## Drosophila melanogaster ATP-dependent RNA helicase bel (bel) [Q9VHP0]

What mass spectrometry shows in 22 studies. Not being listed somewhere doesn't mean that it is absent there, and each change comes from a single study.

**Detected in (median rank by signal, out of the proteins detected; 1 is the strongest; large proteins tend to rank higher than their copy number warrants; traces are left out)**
• testis — #200 of 5700 (1 study)
• S2 cells (Drosophila melanogaster with Cricket paralysis virus) — #180 of 1400 (1 study)
• S2 cells — #180 of 1400 (1 study)
• S2R+ cells — #380 of 4200 (1 study)
• preblastoderm embryo extract — #310 of 2500 (1 study)
• prepupa — #760 of 6900 (1 study)
• trachea — #260 of 700 (1 study)
• whole body — #680 of 4900 (2 studies, 280 to 1100)
• flight muscle — #500 of 2200 (1 study)
• head — #880 of 5300 (3 studies, 710 to 1200)
• midgut — #490 of 1400 (3 studies, 450 to 650)
• larva — #1000 of 5100 (2 studies)
• male accessory gland — #590 of 1500 (1 study)
• female reproductive tract — #940 of 1700 (1 study)

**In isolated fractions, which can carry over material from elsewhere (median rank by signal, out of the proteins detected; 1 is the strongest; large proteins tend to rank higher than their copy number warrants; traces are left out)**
• ovarian somatic cells, chromatin — #45 of 690 (1 study)
• S2 cells, lipid droplets — #190 of 4100 (1 study)
• L2-4 cells, final pellet — #180 of 3300 (1 study)
• embryo, nucleus — #190 of 3600 (1 study)
• Kc167 cells, nucleus — #270 of 3600 (1 study)
• L2-4 cells, chromatin — #350 of 3400 (1 study)
• embryo, nuclear matrix — #220 of 1300 (1 study)
• L2-4 cells, membranes — #400 of 3900 (1 study)
• L2-4 cells, soluble nuclear extract — #440 of 3800 (1 study)
• L2-4 cells, cytoplasm — #410 of 3300 (1 study)

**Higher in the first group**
• P. entomophila infection (6 h) vs uninfected — dissected guts of adult male Drosophila melanogaster — 1.8-fold (n=5)
• P. entomophila infection (16 h) vs uninfected — dissected guts of adult male Drosophila melanogaster — 2-fold (n=5)
• P. entomophila infection (16 h) vs uninfected — dissected guts of adult female Drosophila melanogaster — 2.1-fold (n=5)